Calcium-transporting ATPase type 2C member 1 (Atp2c1), Rattus norvegicus

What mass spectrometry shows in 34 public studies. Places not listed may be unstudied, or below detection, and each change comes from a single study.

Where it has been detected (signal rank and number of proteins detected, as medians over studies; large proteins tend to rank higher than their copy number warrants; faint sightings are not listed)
* lateral septum  #1300 of 3800 (1 study)
* blood  #920 of 1400 (1 study)
* R28 cells  #1600 of 4200 (1 study)
* heart  #2100 of 5700 (2 studies, 380 to 3800)
* frontal cortex  #2100 of 5800 (2 studies, 2000 to 2300)
* spinal cord  #2400 of 6600 (3 studies, 1300 to 3800)
* neurointermediate lobe of pituitary  #2600 of 7400 (2 studies, 1900 to 3200)
* cortical neurons  #2200 of 4700 (1 study)
* hippocampus  #2400 of 5200 (6 studies, 1600 to 2800)
* nucleus accumbens  #2600 of 5900 (2 studies, 2000 to 3200)
* submandibular gland  #2500 of 4700 (1 study)
* neocortex  #2100 of 3300 (1 study)
* cardiomyocytes  #2800 of 5500 (1 study)
* astrocytes  #2300 of 3700 (1 study)
* cultured neuronal cells  #3100 of 6300 (1 study)
* medial amygdala  #2700 of 4500 (1 study)
* primitive heart tube  #3600 of 7100 (1 study)
* prostate  #2600 of 3900 (1 study)
* heart primordium  #4300 of 7200 (1 study)
* bone marrow mesenchymal stromal cells  #4500 of 7300 (1 study)
* glomerulus  #4200 of 6200 (1 study)

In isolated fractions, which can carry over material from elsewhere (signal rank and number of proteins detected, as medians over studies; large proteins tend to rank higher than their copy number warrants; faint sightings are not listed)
* L6 myoblasts, membranes  #320 of 6200 (1 study)
* brain, synaptic vesicles  #370 of 2300 (2 studies, 290 to 440)
* cultured neurons, membranes  #660 of 2300 (1 study)
* frontal cortex, synaptosomes  #1500 of 6700 (1 study)

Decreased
* 7-day myotubes vs undifferentiated myoblasts [membrane-enriched fraction of rat L6 myoblast cell line differentiated into myotubes]: 1.6-fold (n=3)

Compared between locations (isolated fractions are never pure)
* synaptic vesicle fraction vs synaptosome fraction [Rattus norvegicus brain]: 11-fold higher (n=3)